# Rhodotorula toruloides RHTO_05371 – Smr domain-containing protein

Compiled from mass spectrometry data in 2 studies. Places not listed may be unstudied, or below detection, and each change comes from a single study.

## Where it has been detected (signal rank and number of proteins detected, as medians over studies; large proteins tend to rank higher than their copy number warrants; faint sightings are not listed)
- cultured cells — no. 1400 of 2600 (2 studies, 1400 to 1500)

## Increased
- Rhodotorula toruloides cells grown on xylose in batch bioreactors; 168 h late stationary phase vs 48 h exponential phase: 1.9× (n=3)

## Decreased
- Rhodotorula toruloides cells grown on xylose in batch bioreactors; adapted strain with 20 mmol/L H2O2 (171 h) vs parental strain without H2O2 (168 h), both in late stationary phase: 1.6× (n=3)